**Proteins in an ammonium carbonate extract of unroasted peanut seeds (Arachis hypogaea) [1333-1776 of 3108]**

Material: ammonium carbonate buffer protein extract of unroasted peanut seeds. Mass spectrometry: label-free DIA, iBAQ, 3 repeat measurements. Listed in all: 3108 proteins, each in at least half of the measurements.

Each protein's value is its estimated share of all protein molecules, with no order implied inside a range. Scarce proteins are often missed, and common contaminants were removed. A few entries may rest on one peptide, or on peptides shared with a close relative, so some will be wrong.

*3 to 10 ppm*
Gene or accession	Name
A0A0B5HBM1	Chalcone-flavonone isomerase family protein
A0A0Y0AMC0	Long-chain-fatty-acid--CoA ligase
A0A161ALZ1	Small ribosomal subunit protein uS7c
A0A290GKH1	Resistance protein
A0A444WP72	Desiccation-related protein PCC13-62
A0A444WPP7	Uncharacterized protein
A0A444WPT4	Protein SMG9
A0A444WQ77	L-ascorbate peroxidase
A0A444WRW6	Ultraviolet-B receptor UVR8
A0A444WVN8	NAD-dependent epimerase/dehydratase domain-containing protein
A0A444WX78	PdxS/SNZ N-terminal domain-containing protein
A0A444WXG3	Histone H2A
A0A444WZ29	3-hydroxyacyl-[acyl-carrier-protein] dehydratase
A0A444WZW4	Urease
A0A444X061	Malonyl-CoA:ACP transacylase (MAT) domain-containing protein
A0A444X0L8	Agmatine deiminase
A0A444X1N3	ABC transporter domain-containing protein
A0A444X4A7	Sigma 54 modulation/S30EA ribosomal protein C-terminal domain-containing protein
A0A444X638	Sucrose-phosphatase
A0A444X6Z6	Beta-adaptin-like protein
A0A444X816	3-dehydroquinate synthase
A0A444X8P6	Protein SPIRAL1-like
A0A444X932	hydroxymethylglutaryl-CoA lyase
A0A444XAI2	Uncharacterized protein
A0A444XAY4	Armadillo repeat-containing protein
A0A444XBA9	Splicing factor U2af large subunit B
A0A444XBR6	beta-ketoacyl-[acyl-carrier-protein] synthase III
A0A444XC38	Aspartate aminotransferase
A0A444XCB6	Hydroxyphenylpyruvate reductase
A0A444XCB7	Pyridoxal 5'-phosphate synthase-like subunit PDX1
A0A444XCF2	Uncharacterized protein
A0A444XEF5	ribose-phosphate diphosphokinase
A0A444XF00	Uncharacterized protein
A0A444XFL7	G3BP-like protein
A0A444XFV8	Geranylgeranyl transferase type-2 subunit alpha
A0A444XIF4	Cytochrome c oxidase subunit 5C
A0A444XK25	Protein kinase domain-containing protein
A0A444XKB8	Single-stranded DNA-binding protein
A0A444XN76	PITH domain-containing protein
A0A444XNG6	phosphoribosylaminoimidazole carboxylase
A0A444XPI5	Plant UBX domain-containing protein
A0A444XR59	Glutathione reductase
A0A444XR76	ubiquitinyl hydrolase 1
A0A444XRA2	Charged multivesicular body protein
A0A444XRE7	Nudix hydrolase domain-containing protein
A0A444XRP0	K Homology domain-containing protein
A0A444XRR8	Chaperonin CPN60-2
A0A444XSI4	Pyruvate kinase
A0A444XSR2	Chorismate synthase
A0A444XTT1	Ureidoglycolate hydrolase
A0A444XTU4	2-isopropylmalate synthase
A0A444XTY9	Coiled-coil domain-containing protein
A0A444XU50	NifU-like protein 4
A0A444XU92	Beta-hexosaminidase
A0A444XUK2	Importin N-terminal domain-containing protein
A0A444XV53	Beta-lactamase-like protein
A0A444XVJ1	40S ribosomal protein S29
A0A444XVY3	Imidazoleglycerol-phosphate dehydratase
A0A444XWE2	CBS domain-containing protein
A0A444XWN4	Signal recognition particle subunit SRP68
A0A444XXG9	HVA22-like protein
A0A444XYN2	AB hydrolase-1 domain-containing protein
A0A444XZ19	Secoisolariciresinol dehydrogenase
A0A444XZB6	NADH dehydrogenase [ubiquinone] 1 alpha subcomplex subunit 6
A0A444XZC8	Peptidase A1 domain-containing protein
A0A444Y083	ADF-H domain-containing protein
A0A444Y3W7	GrpE protein homolog
A0A444Y421	T-complex protein 1 subunit alpha
A0A444Y426	PUM-HD domain-containing protein
A0A444Y4D9	DUF3700 domain-containing protein
A0A444Y5T4	HTH cro/C1-type domain-containing protein
A0A444Y6B9	ADP/ATP translocase
A0A444Y816	RRM domain-containing protein
A0A444Y898	Bacterial surface antigen (D15) domain-containing protein
A0A444Y8W7	TauD/TfdA-like domain-containing protein
A0A444Y9N0	Legume lectin domain-containing protein
A0A444Y9V3	Serine hydroxymethyltransferase
A0A444YAZ4	proline--tRNA ligase
A0A444YCC2	Uncharacterized protein
A0A444YE82	ubiquitinyl hydrolase 1
A0A444YF68	dihydrolipoyllysine-residue succinyltransferase
A0A444YF74	Imidazole glycerol phosphate synthase hisHF
A0A444YFD5	Vta1/callose synthase N-terminal domain-containing protein
A0A444YFQ2	Neutral ceramidase
A0A444YFS6	NADP-dependent oxidoreductase domain-containing protein
A0A444YFW8	NADP-dependent oxidoreductase domain-containing protein
A0A444YFZ4	FAS1 domain-containing protein
A0A444YG88	Tubulin beta chain
A0A444YG93	Gibberellin-regulated protein
A0A444YGW7	N-acetyltransferase domain-containing protein
A0A444YH01	Sm domain-containing protein
A0A444YH76	TBCC domain-containing protein 1
A0A444YHM6	Insulin-degrading enzyme-like 1, peroxisomal
A0A444YHY9	MPN domain-containing protein
A0A444YIT7	CP12 domain-containing protein
A0A444YJ57	Peptidase C1A propeptide domain-containing protein
A0A444YJ72	Pectate lyase superfamily protein domain-containing protein
A0A444YJE3	Peptidase C1A papain C-terminal domain-containing protein
A0A444YJF5	DUF538 family protein
A0A444YJV0	THIF-type NAD/FAD binding fold domain-containing protein
A0A444YK44	Acyl carrier protein
A0A444YKC5	ribose-5-phosphate isomerase
A0A444YKS3	Uncharacterized protein
A0A444YLW9	Dolichyl-diphosphooligosaccharide--protein glycosyltransferase subunit 2
A0A444YM72	G3BP-like protein
A0A444YMD7	(S)-ureidoglycine aminohydrolase cupin domain-containing protein
A0A444YMZ4	Serine/arginine-rich splicing factor
A0A444YRQ1	acetate--CoA ligase
A0A444YT41	RRM domain-containing protein
A0A444YX87	Pyruvate kinase
A0A444YY08	Cation/H+ exchanger domain-containing protein
A0A444YY42	Uncharacterized protein
A0A444YY87	T-complex protein 1 subunit gamma
A0A444YZ62	Isocitrate dehydrogenase
A0A444YZE4	asparagine--tRNA ligase
A0A444Z1V3	DHHA1 domain-containing protein
A0A444Z2C7	Homoserine dehydrogenase
A0A444Z382	NAD-dependent epimerase/dehydratase domain-containing protein
A0A444Z6H0	RRM domain-containing protein
A0A444Z6Q7	spermidine synthase
A0A444Z6X8	ATP citrate synthase
A0A444Z755	Phosphoribosyltransferase domain-containing protein
A0A444Z7S9	TOM1-like protein
A0A444Z873	isoleucine--tRNA ligase
A0A444ZAX5	Sucrose synthase
A0A444ZB48	non-specific serine/threonine protein kinase
A0A444ZBH3	Heat shock 70 kDa protein 17
A0A444ZBR6	Multiple organellar RNA editing factor 8
A0A444ZC22	ATP phosphoribosyltransferase
A0A444ZC49	Ras-related protein
A0A444ZCQ0	Aminomethyltransferase
A0A444ZCR1	Aspartic proteinase
A0A444ZD87	Farnesyl pyrophosphate synthase
A0A444ZDD8	Endoglucanase
A0A444ZDI3	Longin domain-containing protein
A0A444ZEA1	S1 motif domain-containing protein
A0A444ZHD2	Protein argonaute
A0A444ZIX3	HIT domain-containing protein
A0A444ZJ59	Uncharacterized protein
A0A444ZK95	GDP-L-fucose synthase
A0A444ZKM1	Saposin B-type domain-containing protein
A0A444ZKV7	Protein FATTY ACID EXPORT 3
A0A444ZLV5	PCI domain-containing protein
A0A444ZMA0	Transferring glycosyl group transferase
A0A444ZMP3	Mitogen-activated protein kinase
A0A444ZMR7	Large ribosomal subunit protein uL5c
A0A444ZQB4	Palmitoyl-protein thioesterase 1
A0A444ZR21	Thioredoxin domain-containing protein
A0A444ZTG2	Protein EXORDIUM-like
A0A444ZTQ3	Large ribosomal subunit protein uL29c
A0A444ZW84	Thylakoid lumenal 15 kDa protein
A0A444ZWQ7	CTLH domain-containing protein
A0A444ZXS9	phosphoribosylformylglycinamidine cyclo-ligase
A0A444ZYE1	Uncharacterized protein
A0A444ZZ58	GMP synthase [glutamine-hydrolyzing]
A0A444ZZ88	Serine/threonine-protein phosphatase
A0A445A032	Galacturonokinase
A0A445A0J8	Heparanase-like protein
A0A445A189	20 kDa chaperonin
A0A445A244	Importin N-terminal domain-containing protein
A0A445A444	Histone H2A
A0A445A4D3	Electron transfer flavoprotein subunit alpha
A0A445A574	Secretory carrier-associated membrane protein
A0A445A582	Uncharacterized protein
A0A445A5W6	NEDD8-activating enzyme E1 regulatory subunit
A0A445A6L3	BAG domain-containing protein
A0A445A7V3	Alanine--tRNA ligase
A0A445A8G9	Coatomer subunit alpha
A0A445A8S1	Phospholipase A-2-activating protein
A0A445A8T5	phenylalanine--tRNA ligase
A0A445A9D2	Rhodanese domain-containing protein
A0A445A9I3	Oxysterol-binding protein
A0A445ABW6	Reticulon-like protein
A0A445AHB2	Uncharacterized protein
A0A445ALZ4	Citrate synthase
A0A445AM64	CBS domain-containing protein
A0A445AN92	DNA damage-inducible protein 1
A0A445AND4	Neutral ceramidase
A0A445AQB5	RRM domain-containing protein
A0A445ARD2	fumarate hydratase
A0A445AUB9	Inositol-tetrakisphosphate 1-kinase
A0A445AWL1	ATP citrate synthase
A0A445AYD9	PHD finger protein ALFIN-LIKE
A0A445AYE6	2-C-methyl-D-erythritol 4-phosphate cytidylyltransferase
A0A445AZD2	RRM domain-containing protein
A0A445B1C3	Cilia- and flagella-associated protein 20
A0A445B1F0	Cytochrome P450
A0A445B3J5	Ribulose-phosphate 3-epimerase
A0A445BAY6	Thioredoxin domain-containing protein
A0A445BEA8	Diphosphomevalonate decarboxylase
A0A445BLZ1	ATP-dependent Clp protease proteolytic subunit
A0A445BN90	peptidylprolyl isomerase
A0A445BQC1	Cytochrome c oxidase subunit 5b-2
A0A445BQL1	protein-serine/threonine phosphatase
A0A445BRM5	MaoC-like domain-containing protein
A0A445BSC4	Starch synthase, chloroplastic/amyloplastic
A0A445BSD7	CS domain-containing protein
A0A445BSI7	Nucleoside phosphorylase domain-containing protein
A0A445BTQ3	Argininosuccinate lyase
A0A445BU22	ATP-dependent 6-phosphofructokinase
A0A445BVV8	Beta-galactosidase
A0A445BXV4	UDP-glycosyltransferases domain-containing protein
A0A445BZM0	peptidylprolyl isomerase
A0A445C252	Aconitase/3-isopropylmalate dehydratase large subunit alpha/beta/alpha domain-containing protein
A0A445C4C2	Molybdopterin biosynthesis protein CNX1
A0A445CDV5	Mitochondrial-processing peptidase subunit beta
A0A445CJ19	60S ribosomal protein L4/L1
A0A445CYW9	C2 domain-containing protein
A0A445D9N3	STI1 domain-containing protein
A0A445DA00	Ribulose bisphosphate carboxylase small subunit
A0A445DC25	PCI domain-containing protein
A0A445DHZ7	Uncharacterized protein
A0A445DLA0	histidine kinase
A0A445DRF1	Aspergillus nuclease S(1)
A0A445DXW2	3-hydroxyisobutyrate dehydrogenase-like 1, mitochondrial
A0A445DXX4	glucan endo-1,3-beta-D-glucosidase
A0A445E4F1	rRNA 2'-O-methyltransferase fibrillarin
A0A445E4G3	Thioredoxin domain-containing protein
A0A445E5V9	UspA domain-containing protein
A0A445E687	Synaptotagmin
A0A445E688	Protein-ribulosamine 3-kinase, chloroplastic
A0A445E745	Nitroreductase domain-containing protein
A0A445E7D1	PX domain-containing protein
A0A445ELL6	CBS domain-containing protein
A0A445EMV2	Purple acid phosphatase
A0A445EUR3	Uncharacterized protein
A1DZE9	Conglutin 8
ABA2	Short-chain alcohol dehydrogenase/reductase
accA2	acetyl-CoA carboxytransferase
Ahy_A01g000828	Glucose and ribitol dehydrogenase
Ahy_A01g001060	GTP-binding protein
Ahy_A01g001081	Enoyl-CoA hydratase
Ahy_A01g001287	CYTH domain-containing protein
Ahy_A01g001454	Sialidase domain-containing protein
Ahy_A01g002764	transaldolase
Ahy_A02g004964	RNA helicase
Ahy_A02g005534	GS catalytic domain-containing protein
Ahy_A02g005734	Expp1 protein
Ahy_A02g005839	UspA domain-containing protein
Ahy_A02g005888	DUF538 domain-containing protein
Ahy_A02g005958	Thiamine pyrophosphokinase
Ahy_A02g006363	Pectinesterase
Ahy_A02g006950	CN hydrolase domain-containing protein
Ahy_A02g007075	Ribulose bisphosphate carboxylase/oxygenase activase, chloroplastic
Ahy_A02g008025	GST N-terminal domain-containing protein
Ahy_A02g009160	Small ribosomal subunit protein uS10 domain-containing protein
Ahy_A02g009960	SHSP domain-containing protein
Ahy_A02g009999	40S ribosomal protein S8
Ahy_A03g010245	(S)-2-hydroxy-acid oxidase
Ahy_A03g010398	aspartate carbamoyltransferase
Ahy_A03g010519	Glycine-rich RNA-binding protein
Ahy_A03g010812	Endoplasmic reticulum transmembrane protein
Ahy_A03g011275	Uncharacterized protein
Ahy_A03g011478	Apoptosis inhibitor 5
Ahy_A03g011620	AB hydrolase-1 domain-containing protein
Ahy_A03g011773	inorganic diphosphatase
Ahy_A03g012114	Pectinesterase inhibitor domain-containing protein
Ahy_A03g012327	Ribonuclease
Ahy_A03g012679	Histidine kinase/HSP90-like ATPase domain-containing protein
Ahy_A03g013288	Importin N-terminal domain-containing protein
Ahy_A03g013810	NAD-dependent epimerase/dehydratase domain-containing protein
Ahy_A03g014071	Serine aminopeptidase S33 domain-containing protein
Ahy_A03g014618	3-hydroxybutyryl-CoA dehydrogenase
Ahy_A03g014722	glutathione transferase
Ahy_A03g015849	DUF4149 domain-containing protein
Ahy_A03g016056	Dirigent protein
Ahy_A03g016588	glutamate-1-semialdehyde 2,1-aminomutase
Ahy_A03g016760	Ubiquitin-conjugating enzyme
Ahy_A04g017107	40S ribosomal protein S7
Ahy_A04g017167	Heat shock cognate 70 kDa protein
Ahy_A04g017187	Heat shock cognate 70 kDa protein
Ahy_A04g017261	Uncharacterized protein
Ahy_A04g017594	Saccharopine dehydrogenase NADP binding domain-containing protein
Ahy_A04g017692	V-type proton ATPase subunit
Ahy_A04g018402	Uridine 5'-monophosphate synthase
Ahy_A04g018407	Peroxisomal membrane protein 11C
Ahy_A04g018545	FAS1 domain-containing protein
Ahy_A04g019521	MalT-like TPR region domain-containing protein
Ahy_A04g020176	Calcyclin-binding protein
Ahy_A04g020840	Uncharacterized protein
Ahy_A04g020950	Coatomer subunit zeta
Ahy_A04g021312	40S ribosomal protein
Ahy_A04g021501	Protein transport protein SEC23
Ahy_A04g021581	Mitochondrial import inner membrane translocase subunit
Ahy_A04g021623	Nudix hydrolase domain-containing protein
Ahy_A05g021721	COP9 signalosome complex subunit 6
Ahy_A05g021770	Gfo/Idh/MocA-like oxidoreductase N-terminal domain-containing protein
Ahy_A05g022481	NAD-dependent epimerase/dehydratase domain-containing protein
Ahy_A05g022678	NADP-dependent oxidoreductase domain-containing protein
Ahy_A05g022739	dihydropyrimidine dehydrogenase (NADP(+))
Ahy_A05g023774	Uncharacterized protein
Ahy_A05g024316	COP9 signalosome complex subunit 4
Ahy_A05g024708	protein-serine/threonine phosphatase
Ahy_A05g024723	UDP-glucose 4-epimerase
Ahy_A05g024731	Cytochrome P450
Ahy_A06g026636	Actin
Ahy_A06g026813	S-formylglutathione hydrolase
Ahy_A06g026816	Uncharacterized protein
Ahy_A06g026928	Serine/threonine-protein phosphatase
Ahy_A06g027011	Uncharacterized protein
Ahy_A06g027479	Proteasome subunit beta
Ahy_A06g027524	EF-hand domain-containing protein
Ahy_A06g027814	S-(hydroxymethyl)glutathione dehydrogenase
Ahy_A06g029474	Alpha-mannosidase
Ahy_A06g029799	COP9 signalosome complex subunit 3
Ahy_A06g030365	Cytochrome b-c1 complex subunit 7
Ahy_A07g031229	Tubulin-specific chaperone A
Ahy_A07g031300	peptide-methionine (S)-S-oxide reductase
Ahy_A07g031394	Ribose-phosphate pyrophosphokinase 4
Ahy_A07g032173	H15 domain-containing protein
Ahy_A07g033815	UTP-monosaccharide-1-phosphate uridylyltransferase
Ahy_A07g034818	Dehydrin
Ahy_A07g037335	Thioredoxin domain-containing protein
Ahy_A07g037365	Coatomer subunit beta'
Ahy_A07g037366	RanBD1 domain-containing protein
Ahy_A07g037392	MBD domain-containing protein
Ahy_A07g037399	MPN domain-containing protein
Ahy_A08g037560	HIT domain-containing protein
Ahy_A08g038041	phosphomevalonate kinase
Ahy_A08g038052	PABS domain-containing protein
Ahy_A08g038282	YbaK/aminoacyl-tRNA synthetase-associated domain-containing protein
Ahy_A08g038914	adenine phosphoribosyltransferase
Ahy_A08g038965	Nucleosome assembly protein
Ahy_A08g039124	Mitochondrial import inner membrane translocase subunit
Ahy_A08g039181	Triosephosphate isomerase
Ahy_A08g039428	C2H2-type domain-containing protein
Ahy_A08g039693	Uncharacterized protein
Ahy_A08g040750	MPN domain-containing protein
Ahy_A08g040935	Protein MEMO1
Ahy_A08g041325	Expansin
Ahy_A09g041401	Cysteine proteinase
Ahy_A09g041677	Fructose-1,6-bisphosphatase, cytosolic
Ahy_A09g041757	Peptidase M1 leukotriene A4 hydrolase/aminopeptidase C-terminal domain-containing protein
Ahy_A09g041941	Protein transport protein Sec24-like
Ahy_A09g042063	cysteine--tRNA ligase
Ahy_A09g042399	Transmembrane emp24 domain-containing protein
Ahy_A09g044056	H15 domain-containing protein
Ahy_A09g044227	NADPH-dependent pterin aldehyde reductase
Ahy_A09g045088	Peptidyl-prolyl cis-trans isomerase
Ahy_A10g046772	Serine/threonine-protein phosphatase
Ahy_A10g047851	ATP synthase subunit gamma
Ahy_A10g048463	O-methyltransferase domain-containing protein
Ahy_A10g050196	inositol-3-phosphate synthase
Ahy_A10g051035	Enoyl reductase (ER) domain-containing protein
Ahy_A10g051169	pyruvate decarboxylase
Ahy_B01g051586	Translation initiation factor IF2/IF5 domain-containing protein
Ahy_B01g052900	FAD dependent oxidoreductase domain-containing protein
Ahy_B01g053582	Ras-related protein
Ahy_B01g055090	Protein YIP
Ahy_B01g055178	Nucleoid-associated protein
Ahy_B01g055289	CYTH domain-containing protein
Ahy_B01g055295	H(+)-exporting diphosphatase
Ahy_B01g055507	Prefoldin subunit 3
Ahy_B02g057577	Peptidase A1 domain-containing protein
Ahy_B02g057704	Pyruvate dehydrogenase E1 component subunit alpha
Ahy_B02g057952	Glycosyltransferase
Ahy_B02g059035	Arginine biosynthesis bifunctional protein ArgJ, chloroplastic
Ahy_B02g060422	Large ribosomal subunit protein uL6 alpha-beta domain-containing protein
Ahy_B02g060750	TOG domain-containing protein
Ahy_B02g060867	PI31 proteasome regulator N-terminal domain-containing protein
Ahy_B02g060932	Uricase
Ahy_B03g061792	Protein transport protein SEC23
Ahy_B03g061827	Mannosyl-oligosaccharide glucosidase
Ahy_B03g061843	Signal recognition particle subunit SRP72
Ahy_B03g062418	T-complex protein 1 subunit delta
Ahy_B03g062506	Nodulin-related protein 1
Ahy_B03g062802	Pyruvate phosphate dikinase AMP/ATP-binding domain-containing protein
Ahy_B03g063360	Fe2OG dioxygenase domain-containing protein
Ahy_B03g064103	Glutamate--cysteine ligase
Ahy_B03g064285	AAA+ ATPase domain-containing protein
Ahy_B03g064376	NAB domain-containing protein
Ahy_B03g065576	Uncharacterized protein
Ahy_B03g066445	cyanoalanine nitrilase
Ahy_B03g067131	Aconitate hydratase
Ahy_B03g067536	Luc7-like protein
Ahy_B03g067675	Uncharacterized protein
Ahy_B03g067857	60S ribosomal protein L7a
Ahy_B04g069106	Methanethiol oxidase
Ahy_B04g069768	Large ribosomal subunit protein uL6 alpha-beta domain-containing protein
Ahy_B04g070785	Succinate dehydrogenase subunit 6
Ahy_B04g071744	4-hydroxy-tetrahydrodipicolinate synthase
Ahy_B04g072242	AB hydrolase-1 domain-containing protein
Ahy_B04g073447	Hyaluronan/mRNA-binding protein domain-containing protein
Ahy_B05g074359	Miraculin
Ahy_B05g075091	40S ribosomal protein S7
Ahy_B05g076405	Alpha-xylosidase
Ahy_B05g077589	Serine-threonine kinase receptor-associated protein
Ahy_B05g079370	Late embryogenesis abundant protein
Ahy_B05g079433	UBC core domain-containing protein
Ahy_B06g080168	Large ribosomal subunit protein eL14 domain-containing protein
Ahy_B06g080174	Leucine-rich repeat-containing N-terminal plant-type domain-containing protein
Ahy_B06g080248	ATOZI1
Ahy_B06g080743	DUF952 domain-containing protein
Ahy_B06g080999	AB hydrolase-1 domain-containing protein
Ahy_B06g083775	RRM domain-containing protein
Ahy_B06g085499	Sulfite oxidase
Ahy_B06g085859	Uncharacterized protein
Ahy_B06g085962	NAD-dependent epimerase/dehydratase domain-containing protein
Ahy_B07g086170	non-specific serine/threonine protein kinase
Ahy_B07g087867	Signal peptidase complex subunit 2
Ahy_B07g088367	Glycosyltransferase
Ahy_B08g089198	Beta-galactosidase
Ahy_B08g089278	Prenylcysteine lyase domain-containing protein
Ahy_B08g090368	Tr-type G domain-containing protein
Ahy_B08g092334	Bulb-type lectin domain-containing protein
Ahy_B08g092532	aminodeoxychorismate lyase
Ahy_B08g092660	Thioredoxin domain-containing protein
Ahy_B08g093395	Uncharacterized protein
Ahy_B08g093606	Anthocyanin 5-aromatic acyltransferase
Ahy_B08g094235	Mitochondrial import inner membrane translocase subunit
Ahy_B09g094609	Ubiquitin-like modifier-activating enzyme 5
Ahy_B09g094878	Uncharacterized protein
Ahy_B09g095242	Ornithine cyclodeaminase
Ahy_B09g095427	Protein transport protein SEC23
Ahy_B09g096037	SMP-30/Gluconolactonase/LRE-like region domain-containing protein
Ahy_B09g097446	glutathione dehydrogenase (ascorbate)
Ahy_B09g098600	Coatomer subunit alpha
Ahy_B09g098673	Acetyltransferase component of pyruvate dehydrogenase complex
Ahy_B09g099332	60S ribosomal protein
Ahy_B10g100816	Proline iminopeptidase
Ahy_B10g101013	GPN-loop GTPase
Ahy_B10g103403	Enoyl reductase (ER) domain-containing protein
Ahy_B10g103819	SHSP domain-containing protein
Ahy_B10g105056	Uncharacterized protein
Ahy_B10g105062	PCI domain-containing protein
Ahy_B10g105666	Glycosyltransferase
Ahy_Scaffold1g107112	Uncharacterized protein
Ahy_Scaffold1g107188	Isopropylmalate dehydrogenase-like domain-containing protein
Ahy_Scaffold1g107275	DM2 domain-containing protein
Ahy_Scaffold1g107368	Phosphoribulokinase
Ahy_Scaffold1g107378	MIP18 family-like domain-containing protein
Ahy_Scaffold1g107443	Abscisic acid receptor
Ahy_Scaffold6g107860	histidinol dehydrogenase
B4UWD7	N-acetyltransferase
chi2;2	Chitinase (Class II)
DS421_19g635310	Glycosyltransferase
DS421_19g644270	2-alkenal reductase (NADP(+)-dependent)
DS421_19g663210	Phosphoglucan phosphatase DSP4, amyloplastic
IF5A	Eukaryotic translation initiation factor 5A
KASIII-1	beta-ketoacyl-[acyl-carrier-protein] synthase III
LOX7_G2	Lipoxygenase
nad7	NADH dehydrogenase subunit 7
NBP35	Cytosolic Fe-S cluster assembly factor NBP35
PURA	Adenylosuccinate synthetase, chloroplastic